Title: Plasmodium falciparum PF3D7_1133800 RNA (Uracil-5-)methyltransferase, putative

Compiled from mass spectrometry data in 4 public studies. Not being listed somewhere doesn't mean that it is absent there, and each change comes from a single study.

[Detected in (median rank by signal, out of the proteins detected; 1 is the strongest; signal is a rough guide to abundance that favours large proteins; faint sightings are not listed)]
gametocytes: rank 900 of 4300 (1 study)
asexual blood stage (Plasmodium falciparum with Homo sapiens): rank 1300 of 5900 (1 study)
cultured cells: rank 1200 of 3800 (2 studies, 1000 to 1300)
cultured cells (Plasmodium falciparum with Homo sapiens): rank 1100 of 2500 (1 study)

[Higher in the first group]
Plasmodium falciparum gametocytes in cultured human red blood cells | GD1 knockout vs wild type, day 5 | 1.7x (n=5)